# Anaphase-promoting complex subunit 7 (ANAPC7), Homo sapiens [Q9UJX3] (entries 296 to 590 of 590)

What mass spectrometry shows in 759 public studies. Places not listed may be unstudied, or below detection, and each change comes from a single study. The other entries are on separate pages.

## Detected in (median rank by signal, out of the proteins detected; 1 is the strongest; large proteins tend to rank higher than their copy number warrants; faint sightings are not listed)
- pericytes (Homo sapiens with Severe acute respiratory syndrome coronavirus 2); #3100 of 6500 (1 study)
- PL-21 cells; #2900 of 5700 (1 study)
- iPSC-derived cardiomyocyte differentiation culture; #2500 of 4400 (1 study)
- medulloblastoma; #3400 of 7700 (2 studies, 3300 to 3400)
- HFFF-TERT fibroblasts (Homo sapiens with human cytomegalovirus); #2900 of 5800 (1 study)
- A549 cells (Homo sapiens with Severe acute respiratory syndrome coronavirus 2); #2600 of 4500 (3 studies, 2000 to 3400)
- MNT-1 cells; #3000 of 5800 (2 studies, 2300 to 3600)
- JHOC-5 cells; #3200 of 6900 (2 studies, 2700 to 3700)
- EOL-1 cells; #3000 of 5900 (1 study)
- iPSC-derived cardioids; #2600 of 4600 (1 study)
- SET-2 cells; #3000 of 5900 (1 study)
- HUVEC; #3200 of 6500 (5 studies, 2000 to 4000)
- HFF-1 cells (Homo sapiens with Human betaherpesvirus 5); #2800 of 5100 (1 study)
- lung; #3900 of 9800 (2 studies, 3800 to 4000)
- dental pulp stem cells; #2600 of 4400 (1 study)
- SK-MEL-2 cells; #3200 of 6600 (1 study)
- BT-549 cells; #3300 of 7000 (3 studies, 2400 to 3400)
- HBEC3-KT cells; #2700 of 4600 (1 study)
- H1299 cells; #3400 of 7300 (3 studies, 2200 to 3400)
- iPSC-derived dopaminergic neurons; #3700 of 8800 (1 study)
- CCRF-CEM cells; #2400 of 3600 (1 study)
- OKF6/TERT1 cells; #2600 of 4100 (1 study)
- Hep3B2.1-7 cells; #3200 of 6600 (1 study)
- LNCaP cells; #3200 of 6400 (4 studies, 2800 to 3600)
- P12-ICHIKAWA cells; #2300 of 3300 (1 study)
- C-28/I2 cells; #2500 of 3800 (1 study)
- OCI-AML5 cells; #3100 of 5900 (1 study)
- MCF7 and T47D cells; #3500 of 7400 (1 study)
- white matter; #3300 of 6900 (1 study)
- cancer-associated fibroblasts; #3300 of 6700 (2 studies, 2800 to 3800)
- brain microvascular endothelial cells; #2900 of 5100 (4 studies, 2300 to 4600)
- keratinocytes; #2600 of 4200 (4 studies, 2000 to 2700)
- skin; #3000 of 5400 (1 study)
- esophagus; #3100 of 5900 (2 studies, 2700 to 3500)
- MM.1S cells; #3200 of 6400 (6 studies, 2100 to 3700)
- HPAF-II cells; #2900 of 4900 (1 study)
- A375R cells; #3100 of 5600 (1 study)
- NCI-H1975 cells; #3700 of 7900 (1 study)
- SeAx cells; #2400 of 3500 (1 study)
- IGROV1 cells; #3000 of 5200 (1 study)
- THP-1 macrophages; #3100 of 5600 (4 studies, 2000 to 3600)
- SK-OV-3 cells; #2900 of 4900 (2 studies, 2800 to 3000)
- COR-L24 cells; #3800 of 8500 (1 study)
- U251 cells; #3400 of 6600 (2 studies, 2800 to 4000)
- EGI-1 cells; #3200 of 5800 (1 study)
- enteroids; #3300 of 6300 (1 study)
- brain endothelial cells; #3800 of 8500 (1 study)
- organotypic epidermis; #3400 of 6700 (1 study)
- CD8+ CAR-T cells; #3300 of 6400 (1 study)
- MRC-5 cells; #2900 of 4700 (2 studies, 2000 to 3700)
- mobilized peripheral blood CD34+ cells; #3800 of 8300 (1 study)
- TT cells; #3800 of 8100 (1 study)
- VCaP cells; #3600 of 7100 (1 study)
- A-498 cells; #3600 of 7400 (1 study)
- hepatic stellate cells; #3400 of 6400 (1 study)
- MKL-1 cells (Homo sapiens with Merkel cell polyomavirus); #2700 of 3900 (1 study)
- kidney tubular epithelial cells; #4100 of 9200 (1 study)
- pleura; #3200 of 5500 (1 study)
- NBL-S cells; #2700 of 3900 (1 study)
- NCI-H929 cells; #4000 of 8500 (1 study)
- GSC456 glioblastoma stem cells; #3600 of 7000 (1 study)
- cardiac organoids; #3100 of 5100 (2 studies, 1700 to 4500)
- aortic endothelial cells; #4000 of 8600 (1 study)
- SK-MEL-239 cells; #3000 of 4700 (1 study)
- Huh7 xenograft tumor (Homo sapiens with Mus musculus); #2900 of 4400 (1 study)
- kidney endothelial cells; #4000 of 8500 (1 study)
- acute myeloid leukemia cells; #2800 of 4300 (1 study)
- germinal vesicle oocytes; #3400 of 6000 (1 study)
- T cells; #3100 of 5100 (3 studies, 2300 to 3300)
- 2-cell embryo; #3400 of 6100 (1 study)
- 143B cells; #2900 of 4500 (1 study)
- mesangial cells; #3600 of 6800 (1 study)
- HK-2 cells; #3000 of 4600 (2 studies, 2800 to 3100)
- RCC4 cells; #3500 of 6300 (1 study)
- ME-1 cells; #3300 of 5800 (1 study)
- MM6 cells; #3400 of 5900 (1 study)
- MDA-MB-415 cells; #2800 of 4000 (1 study)
- trophoblast stem cells; #3200 of 5200 (2 studies, 2300 to 4000)
- KBM-7 cells; #3800 of 7500 (1 study)
- iPSC-derived neuronal cells; #3900 of 7600 (1 study)
- bone marrow mesenchymal stromal cells; #3400 of 5800 (1 study)
- H441 cells; #3900 of 7700 (2 studies, 3200 to 4700)
- naive T cells; #3300 of 5400 (1 study)
- NIH:OVCAR-3 cells; #3100 of 4900 (1 study)
- mammary epithelial and breast cancer cell lines; #2900 of 4300 (1 study)
- leukemic stem/progenitor cells; #3900 of 7800 (1 study)
- NCI-H2030 cells; #3300 of 5600 (2 studies, 3100 to 3600)
- DKFZ-BT66 cells; #3400 of 5700 (1 study)
- colon organoids; #3900 of 7500 (1 study)
- memory T cells; #3400 of 5500 (1 study)
- microglia; #3800 of 7200 (1 study)
- colorectal cancer organoids; #3600 of 6400 (1 study)
- lung endothelial cells; #4200 of 8500 (1 study)
- peripheral blood mononuclear cells; #3500 of 6100 (4 studies, 3000 to 4400)
- Burkitt lymphoma tumor; #3200 of 4900 (1 study)
- SKM-1 cells; #3500 of 6000 (1 study)
- ovarian tumor; #4100 of 8100 (2 studies, 3800 to 4400)
- AsPC-1 cells; #3400 of 5300 (2 studies, 2300 to 4400)
- CD4+ CAR-T cells; #3300 of 5100 (1 study)
- placenta barrier model; #3800 of 7000 (1 study)
- OVSAHO cells; #3300 of 5000 (1 study)
- cardiac endothelial cells; #4200 of 8400 (1 study)
- peripheral blood leukemia cells; #3500 of 5600 (3 studies, 3300 to 4000)
- peripheral blood AML blasts; #3500 of 5500 (1 study)
- skin organoid epidermis; #3900 of 7100 (1 study)
- Capan-2 cells; #3300 of 4900 (1 study)
- LNCaP AI cells; #3900 of 6700 (1 study)
- MRC-5 cells (Homo sapiens with Simian adenovirus Y25 with Severe acute respiratory syndrome coronavirus 2); #3600 of 5900 (1 study)
- iPSC-derived retinal pigment epithelium; #4100 of 7600 (1 study)
- Mono-Mac-6 cells; #3600 of 6000 (1 study)
- H4 cells; #3400 of 5100 (1 study)
- pelvis bone marrow; #3500 of 5500 (1 study)
- cortical organoids; #3500 of 5400 (2 studies, 3200 to 3800)
- KURAMOCHI cells; #3400 of 5100 (1 study)
- colorectal tumor; #4200 of 8000 (2 studies, 4000 to 4500)
- liver endothelial cells; #4400 of 8400 (1 study)
- iPSC-derived cardiomyocytes; #3900 of 6500 (3 studies, 3000 to 3900)
- aortic smooth muscle cells; #3500 of 5300 (1 study)
- coronary artery endothelial cells; #3300 of 4800 (1 study)
- iPSC-derived microglia; #3900 of 6700 (2 studies, 3500 to 4300)
- proximal tubular epithelial cells; #3800 of 6400 (1 study)
- cholangiocytes; #4200 of 7500 (1 study)
- NCI-H660 cells; #4700 of 9500 (1 study)
- monocyte-derived macrophages; #3900 of 6300 (2 studies, 3800 to 3900)
- iPSC-derived myoblasts; #3700 of 5700 (1 study)
- differentiated neural progenitor cells; #3800 of 5900 (1 study)
- HPAC cells; #3900 of 6100 (1 study)
- blood outgrowth endothelial cells; #4500 of 8300 (1 study)
- craniopharyngioma; #3600 of 5300 (1 study)
- AML cells; #3900 of 6000 (3 studies, 860 to 3900)
- AMO-1 cells; #3600 of 5300 (1 study)
- midbrain organoids; #4000 of 6300 (1 study)
- LPS141 cells; #4100 of 6600 (1 study)
- brain organoids (Homo sapiens with Oropouche virus); #3700 of 5200 (1 study)
- breast tumor; #4100 of 6700 (1 study)
- patient-derived tumoroids; #4100 of 6600 (1 study)
- induced hepatocytes; #3900 of 5900 (1 study)
- bronchial epithelial cells (Homo sapiens with Severe acute respiratory syndrome-related coronavirus); #3700 of 5400 (1 study)
- double-positive cells; #3900 of 5800 (1 study)
- granulosa cells; #3900 of 5700 (1 study)
- bronchial epithelial cells; #3800 of 5500 (1 study)
- Hs 578T cells; #3900 of 5600 (2 studies, 3800 to 3900)
- iPSC-derived midbrain progenitor cells; #4200 of 6700 (1 study)
- prefrontal cortex; #4800 of 8500 (1 study)
- neurons; #3900 of 5800 (1 study)
- synovial fibroblasts; #4100 of 6000 (1 study)
- adrenal gland; #4400 of 6900 (2 studies, 3500 to 5300)
- SW1990 cells; #4500 of 7000 (1 study)
- pancreas; #4300 of 6400 (1 study)
- jejunal enteroids; #4500 of 6700 (1 study)
- left ventricle; #4500 of 6700 (2 studies, 4200 to 4800)
- synovial membrane; #4600 of 7000 (1 study)
- thoracic aorta; #4700 of 6800 (1 study)
- iPSC-derived astrocytes; #4700 of 6900 (3 studies, 3900 to 4800)

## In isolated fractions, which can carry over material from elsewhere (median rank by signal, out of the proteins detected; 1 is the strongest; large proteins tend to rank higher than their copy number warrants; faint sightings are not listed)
- HEK293 cells, chromatin; #380 of 4500 (1 study)
- HEK293 cells, polysome fractions 9-10; #440 of 2900 (1 study)
- HEK293 cells, Sarkosyl-soluble fraction; #660 of 3300 (1 study)
- HEK293 cells, nucleoplasm; #740 of 4000 (1 study)
- SHEP21N cells, membranes; #680 of 3200 (1 study)
- Jurkat cells, nucleus; #550 of 1900 (1 study)
- KBM-7 cells, chromatin; #730 of 3200 (1 study)
- HEK293 cells, polysome fractions 11-20; #630 of 2300 (1 study)
- P493-6 cells, membranes; #690 of 2700 (1 study)
- Huh7 cells, nucleus; #870 of 4200 (1 study)
- BEAS-2B cells, nucleus; #810 of 3600 (1 study)
- metastatic melanoma tissue, extracellular vesicles; #1100 of 6000 (1 study)
- K562 cells, NP-40-soluble fraction; #1200 of 5400 (1 study)
- fibroblasts, nucleus (Homo sapiens with Murine respirovirus); #1500 of 6600 (1 study)
- HCT116 cells, nucleus; #1200 of 4700 (1 study)
- fibroblasts, nucleus; #1500 of 6600 (1 study)
- HEK293T cells, microsomes; #1600 of 6400 (1 study)

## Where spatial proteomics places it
- nucleus; U2OS cells, NCI-H1975 cells, NCI-H2009 cells, NCI-H727 cells, Flp-In 293 cells, HEK293 cells, CFBE41o- cells

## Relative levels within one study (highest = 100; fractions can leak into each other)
- ML-2 cells 100, U-937 cells 85, HEL92.1.7 cells 77, THP-1 cells 71, down to Mono-Mac-6 cells 34
- K562 cells 100, A431 cells 85, SK-MEL-2 cells 80, Jurkat cells 73, down to NCI-H1975 cells 37
- Panc 10.05 cells 100, PANC-1 cells 77, MIA PaCa-2 cells 46, HPAC cells 28, down to SW1990 cells 19
- GIN31 cells 100, GIN8 cells 90, GIN28 cells 34, astrocytes 23
- fractions of neural stem cells: nucleus 100, whole 31, cytosol 20
- K562 cells 100, MOLM-16 cells 85, NOMO-1 cells 50
- fractions of MDA-MB-231 cells: small extracellular vesicles 100, blebbisomes 61, large extracellular vesicles 50, motile vesicles 43

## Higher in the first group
- osteogenic induction for 14 days vs growth medium (day 0), mock control cells — human ASC/TERT1 adipose-derived mesenchymal stem cells carrying an empty vector — 1.6-fold (n=3)
- osteogenic induction for 14 days vs growth medium (day 0), control shRNA cells — human ASC/TERT1 adipose-derived mesenchymal stem cells carrying a control shRNA vector — 1.7-fold (n=3)
- HIV-1 and SARS-CoV-2 co-infection vs mock — primary human brain astrocytes cultured from healthy cortical tissue — 1.3-fold (n=3)
- EBV infection (4 days) vs uninfected — primary B cells isolated from human peripheral blood and cultured — 1.7-fold (n=3)
- EBV infection (7 days) vs uninfected — primary B cells isolated from human peripheral blood and cultured — 1.6-fold (n=3)
- EBV infection (14 days) vs uninfected — primary B cells isolated from human peripheral blood and cultured — 1.6-fold (n=3)
- EBV infection (28 days) vs uninfected — primary B cells isolated from human peripheral blood and cultured — 1.8-fold (n=3)
- colorectal cancer vs adenoma — colorectal carcinoma tissue vs colorectal adenoma tissue — 1.6-fold (n=30)
- heat shock vs control — crude chromatin fraction of human HEK293 cells — 2-fold (n=3)
- heat shock followed by recovery vs control — crude chromatin fraction of human HEK293 cells — 1.9-fold (n=3)
- Httex1 72Q vs Httex1 16Q — urea-soluble insoluble fraction of human HEK293 cells transfected with huntingtin exon 1 constructs — 2-fold (n=3)
- MG132 vs untreated, in wild type — mitochondria isolated from human HEK293 cells — 1.9-fold (n=3)
- HCMV infection (48 h) vs mock, in wild-type cells — human HFF-1 foreskin fibroblasts — 1.7-fold (n=4)
- HCMV infection (72 h) vs mock, in ZAP knockout cells — human HFF-1 foreskin fibroblasts — 1.5-fold (n=4)
- PSTK knockout vs wild type, both treated with BSO — human HT-1080 cells — 1.6-fold (n=5)
- ATG12 knockout vs wild type — day-12 induced neurons derived from human H9 embryonic stem cells — 1.5-fold (n=3)
- iPSC 201B7 vs parental dermal fibroblasts — human induced pluripotent stem cells 201B7 vs human dermal fibroblasts HDF1388 in culture — 1.6-fold (n=3)
- passage 0 vs day 17 of differentiation — human induced pluripotent stem cells differentiated into keratinocytes in culture — 1.7-fold (n=5)
- hepatocellular carcinoma tumor vs adjacent non-tumor tissue — liver tissue from patients with hepatocellular carcinoma — 2.5-fold (n=124)
- CX-5461 (18 h) vs untreated — human MDA-MB-231 breast cancer cells — 1.5-fold (n=5)
- 48 h after enzymatic dissociation vs undissociated monolayer — human induced pluripotent stem cell-derived retinal pigment epithelium monolayers — 1.3-fold (n=3)
- TNF plus Smac mimetic plus IDN-6556 (7 h) vs untreated — culture supernatant of human U937 cells — quantified only in necroptosis 7h (n=4)

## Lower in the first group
- vemurafenib (24 h) vs untreated — human A375 melanoma cells — 1.5-fold (n=3)
- TGS1 knockdown vs control shRNA — human acute myeloid leukaemia cells — 1.6-fold (n=3)
- day 43 vs day 0 of differentiation — human cerebral organoids derived from stem cells — 1.5-fold (n=4)
- day 70 vs day 0 of differentiation — human cerebral organoids derived from stem cells — 2.1-fold (n=4)
- day 120 vs day 0 of differentiation — human cerebral organoids derived from stem cells — 2.1-fold (n=4)
- differentiated cells vs stem cells — differentiated epithelial cells of human colon organoids grown in vitro vs stem cells of human colon organoids grown in vitro — 1.5-fold (n=3)
- cortical organoids (IDMA medium) vs undifferentiated iPSCs — 10-week cortical organoids differentiated from human induced pluripotent stem cells vs human induced pluripotent stem cells (UCLiOO017-A-1 line) — 2.2-fold (n=3)
- cortical organoids (BrainPhys medium) vs undifferentiated iPSCs — 10-week cortical organoids differentiated from human induced pluripotent stem cells vs human induced pluripotent stem cells (UCLiOO017-A-1 line) — 2.5-fold (n=3)
- 17-AAG vs DMSO, in wild-type cells — human cultured cell line — 1.8-fold (n=3)
- embryoid body differentiation vs undifferentiated stem cells — embryoid bodies differentiated from human HS980 embryonic stem cells vs human HS980 embryonic stem cells — 1.4-fold (n=3)
- 5 µM FRB44 vs untreated — patient-derived GNS166 glioma stem cells cultured as adherent neural stem cell cultures — 1.7-fold (n=4)
- 5 µM FRB56 vs untreated — patient-derived GNS166 glioma stem cells cultured as adherent neural stem cell cultures — 1.7-fold (n=4)
- miR-195-5p mimic vs negative control mimic — human HCT116 colorectal cancer cells — 1.8-fold (n=3)
- miR-497-5p mimic vs negative control mimic — human HCT116 colorectal cancer cells — 1.7-fold (n=3)
- CB039 (24 h) vs DMSO — human HCT-116 colon cancer cells — 1.8-fold (n=4)
- indisulam (24 h) vs DMSO — human HCT116 cells — 1.9-fold (n=6)
- MRPS27 knockout vs wild type — human HEK293 cells — 2.1-fold (n=4)
- MRPS31 knockout vs wild type — human HEK293 cells — 1.6-fold (n=4)
- DMAC1 knockout vs wild type — human HEK293T cells — 1.5-fold (n=3)
- PHD2 and GSTP1 double knockout vs control — human HT29 colorectal cancer cells — 1.7-fold (n=3)
- ionizing radiation-induced senescence vs proliferating cells — human hTERT RPE-1 retinal pigment epithelial cells — 2.3-fold (n=4)
- day 7 vs day 0 of differentiation — human imBMEP-A immortalized bone marrow erythroid progenitor cells — 11-fold (n=8)
- Inflachromene (5 days) vs untreated — proliferative early-passage human IMR90 lung fibroblasts — 1.9-fold (n=3)
- DMAG-17 (3 days) vs untreated — proliferative early-passage human IMR90 lung fibroblasts — 1.9-fold (n=3)
- induced hepatocytes vs iPSCs, both control — induced hepatocytes differentiated from human iPSCs in culture vs human induced pluripotent stem cells — 2-fold (n=5)
- day 6 vs day 0 of neuronal differentiation — H9 human embryonic stem cells differentiating into induced neurons by NGN2 induction — 1.4-fold (n=2)
- day 10 vs day 0 of neuronal differentiation — H9 human embryonic stem cells differentiating into induced neurons by NGN2 induction — 1.5-fold (n=2)
- day 12 vs day 0 of neuronal differentiation — H9 human embryonic stem cells differentiating into induced neurons by NGN2 induction — 1.5-fold (n=2)
- 9 days of differentiation vs undifferentiated iPSCs — human iPSC-derived NGN2-induced glial-free excitatory neurons (igNeurons) differentiated from iPSCs — 1.8-fold (n=3)
- day 40 neurons vs undifferentiated iPSCs — human iPSC-derived NGN2-induced glial-free excitatory neurons (igNeurons) differentiated from iPSCs — 3.9-fold (n=3)
- day 7 of neuronal induction vs undifferentiated iPSCs — human iPSC-derived cells carrying doxycycline-inducible NGN2, cultured feeder-free — 1.8-fold (n=3)
- day 14 of neuronal induction vs undifferentiated iPSCs — human iPSC-derived cells carrying doxycycline-inducible NGN2, cultured feeder-free — 1.6-fold (n=3)
- day 17 of differentiation vs day 0 — human induced pluripotent stem cells differentiated into keratinocytes in culture — 2-fold (n=5)
- day 7 of neuronal differentiation vs undifferentiated iPSCs — human KOLF2.1J iPSCs differentiated into neurons in culture — 2-fold (n=5)
- day 10 of neuronal differentiation vs undifferentiated iPSCs — human KOLF2.1J iPSCs differentiated into neurons in culture — 2-fold (n=5)
- day 14 of neuronal differentiation vs undifferentiated iPSCs — human KOLF2.1J iPSCs differentiated into neurons in culture — 2.1-fold (n=5)
- day 21 of neuronal differentiation vs undifferentiated iPSCs — human KOLF2.1J iPSCs differentiated into neurons in culture — 2.6-fold (n=5)
- day 28 of neuronal differentiation vs undifferentiated iPSCs — human KOLF2.1J iPSCs differentiated into neurons in culture — 3.1-fold (n=5)
- day 5 vs day 0 of doxycycline-induced NGN3 differentiation — human NGN3-inducible iPSC-derived neurons (NGN3m line) differentiated in culture — 1.7-fold (n=3)
- day 4 of differentiation vs day 0 iPSCs — human Ff-I01 iPSCs differentiated into hepatocyte-like cells in 2D culture — 1.7-fold (n=2)
- day 7 of differentiation vs day 0 iPSCs — human Ff-I01 iPSCs differentiated into hepatocyte-like cells in 2D culture — 2.3-fold (n=3)
- day 9 of differentiation vs day 0 iPSCs — human Ff-I01 iPSCs differentiated into hepatocyte-like cells in 2D culture — 2.5-fold (n=3)
- day 11 of differentiation vs day 0 iPSCs — human Ff-I01 iPSCs differentiated into hepatocyte-like cells in 2D culture — 2.4-fold (n=3); this study has 3 more such comparisons
- PMA vs untreated, in SNORD127-inactivated cells — human K562 cells with SNORD127 gene inactivated — 1.7-fold (n=3)
- PMA vs untreated, in SNORD91A-inactivated cells — human K562 cells with SNORD91A gene inactivated — 1.9-fold (n=4)
- day 15 of differentiation vs day 0, wild type — human LUHMES cells differentiated towards neurons in culture — 2.1-fold (n=3)
- long-term estrogen-deprived (LTED) cells in their own estrogen-free medium vs parental cells in normal medium — human MCF7 breast cancer cells — 1.9-fold (n=3)
- long-term estrogen deprivation vs parental regular medium — human MCF7 breast cancer cells — 1.8-fold (n=3)
- palbociclib (7 days) vs DMSO, in serum-containing medium — human MDA-MB-231 breast cancer cells — 1.9-fold (n=2)
- palbociclib (7 days) vs DMSO, serum-free medium for the last 24 h — human MDA-MB-231 breast cancer cells — 1.7-fold (n=3)
- 10 nM crenolanib plus 50 nM HPI-1 vs DMSO control — extracellular vesicles secreted by human MOLM-14 acute myeloid leukemia cells — 1.3-fold (n=3)
- day 10 vs day 1 of differentiation, with IGF1 — primary human myotubes differentiated in culture from skeletal muscle myoblasts in serum-free medium — 1.6-fold (n=4)
- day 3 vs day 0 of neuronal induction, 2D culture — human ReNcell neural stem cells differentiated into neurons — 1.9-fold (n=2)
- day 8 vs day 0 of neuronal induction, 2D culture — human ReNcell neural stem cells differentiated into neurons — 1.9-fold (n=2)
- day 18 vs day 0 of neuronal induction, 2D culture — human ReNcell neural stem cells differentiated into neurons — 1.9-fold (n=2)
- FT671 vs DMSO, undifferentiated — human SH-SY5Y neuroblastoma cells — 1.5-fold (n=3)
- differentiation for 10 days vs undifferentiated, wild type — human SH-SY5Y neuroblastoma cells — 2-fold (n=3)
- TA shRNA knockdown vs no knockdown, both with doxycycline for 9 days — human WaGa Merkel cell carcinoma cells — 1.9-fold (n=3)
- aging vs control — human WI-38 fibroblast cells — 1.8-fold

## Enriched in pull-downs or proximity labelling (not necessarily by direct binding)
- FLAG-SPSB1 pull-down vs empty vector pull-down — anti-FLAG pull-downs from human 293FT cells — quantified only in SPSB1 bait (n=4)
- ARNTL pull-down vs IgG, enzalutamide-resistant 42D cells — RIME pull-downs from human 42D enzalutamide-resistant prostate cancer cells — 4.1-fold (n=4)
- PLK1-3HA pull-down vs control pull-down — anti-HA pull-downs from human cultured cells arrested in mitosis with nocodazole and treated with BI-2536 — 4.2-fold (n=6)
- STREP-HA-DUX4 pull-down vs parental cell control pull-down — tandem affinity pull-downs from nuclear extracts of human Flp-In T-REx 293 cells — quantified only in DUX4 bait (n=2)
- BirA*-GR pull-down vs BirA* alone, both vehicle-treated — BioID streptavidin pull-downs of BirA*-GR from human Flp-In T-REx 293 cells vs streptavidin pull-downs of BirA* control from human Flp-In T-REx 293 cells — 20-fold (n=2)
- anti-IGF2BP3 pull-down vs control IgG, DMSO vehicle — anti-IGF2BP3 or control IgG immunoprecipitates from human HCT116 cells — 20-fold (n=3)
- anti-IGF2BP3 pull-down vs control IgG, tunicamycin — anti-IGF2BP3 or control IgG immunoprecipitates from human HCT116 cells — 23-fold (n=3)
- anti-IGF2BP3 pull-down with RNase wash vs control IgG, DMSO vehicle — anti-IGF2BP3 or control IgG immunoprecipitates from human HCT116 cells — 32-fold (n=3)
- wild-type Sec61b pull-down vs control pull-down — Sec61b pull-downs from human HEK293 cells — 30-fold (n=2)
- wild-type Sec61b pull-down with ER stress-inducing drug vs control pull-down — Sec61b pull-downs from human HEK293 cells — 28-fold (n=2)
- eGFP-FAN1 pull-down vs parental cells without GFP-FAN1 — GFP-Trap pull-downs from nuclear-enriched extracts of human HEK293 Flp-In T-REx cells — 10-fold (n=4)
- anti-SSBP1 antibody vs control IgG — antibody-guided proximity-labeling pull-downs from human HEK293T cells — quantified only in SSBP1 antibody (n=3)
- H1.2 pull-down vs empty beads — Strep-Tactin pull-downs from human HEK293T cell lysate — 68-fold (n=3)
- H1.2 pull-down vs beads only — Strep-tag pull-downs from human HEK293T cell lysate with recombinant H1.2 bait vs Strep-tag pull-downs from human HEK293T cell lysate with no bait protein — 20-fold (n=3)
- chromatosome (unmodified H1.2) pull-down vs empty beads — streptavidin-bead pull-downs from human HEK293T cell lysate — 9.2-fold (n=3)
- ATG7(2) pull-down vs empty vector pull-down — anti-FLAG pull-downs from human Huh7 cells — 2-fold (n=3)
- EV RNA-tagged pull-down vs control, 1 h co-incubation — RNA-binding protein pull-downs from human Jurkat T cells co-incubated with EVs from RBE cells — 2.1-fold (n=3)
- EV RNA-tagged pull-down vs control, 5 h co-incubation — RNA-binding protein pull-downs from human Jurkat T cells co-incubated with EVs from RBE cells — 5.6-fold (n=3)
- ARNTL pull-down vs IgG, cells in FBS — RIME pull-downs from human LNCaP prostate cancer cells — 4.9-fold (n=4)
- Flag-UBL3 pull-down vs Flag empty vector — anti-FLAG pull-downs from human MDA-MB-231 cells — 43-fold (n=3)
- YFP-PML pull-down vs wild-type control pull-down, both untreated — anti-GFP nanobody pull-downs from nuclear extracts of human U2OS cells — 3.8-fold (n=4)
- YFP-PML pull-down vs wild-type control pull-down, both treated with 1 uM arsenic for 2 h — anti-GFP nanobody pull-downs from nuclear extracts of human U2OS cells — 4.4-fold (n=4)
- RPA70 pull-down vs IgG control — anti-RPA70 immunoprecipitates from FACS-sorted G1-phase human U-2 OS FUCCI cells vs anti-IgG control immunoprecipitates from FACS-sorted G1-phase human U-2 OS FUCCI cells — quantified only in RPA70 IP (n=4)

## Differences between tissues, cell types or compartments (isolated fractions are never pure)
- nucleus vs cytosol, resting cells — Homo sapiens CD4+ T cells — 2.2-fold higher (n=3)
- isolated cerebral vessels vs bulk cortical tissue — cortical brain tissue of healthy adult humans — 3-fold higher (n=4)
- nucleus vs cytoplasm in mock-infected cells — Homo sapiens cultured cells — 2.7-fold higher (n=4)
- fibroblasts vs iPSCs — Homo sapiens — 1.5-fold lower (n=3)
- nuclear vs cytoplasmic fraction, mock-infected — Homo sapiens foreskin fibroblasts — 4.9-fold higher (n=3)
- hiPS cells vs HEK293 cells, both carrying inducible KRAB-dCas9 — Homo sapiens — 2.2-fold lower (n=3)
- liver sinusoidal endothelial cells vs hepatocytes — Homo sapiens — 3.2-fold higher (n=3)
- MoVes vs small EVs — extracellular vesicles from human MDA-MB-231 breast cancer cells — 2.2-fold lower (n=3)
- nucleus vs whole cell input — human neural stem cells — 3-fold higher (n=4)
- nucleus vs cytosol — human neural stem cells — 4.7-fold higher (n=4)
- RKO cells vs iPSCs — Homo sapiens — 1.6-fold lower (n=3)

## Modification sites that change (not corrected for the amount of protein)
- T92 phosphorylation (Q9UJX3): Salmonella infection (2 h) vs uninfected — human HCT116 cells — 2.3-fold higher (n=3)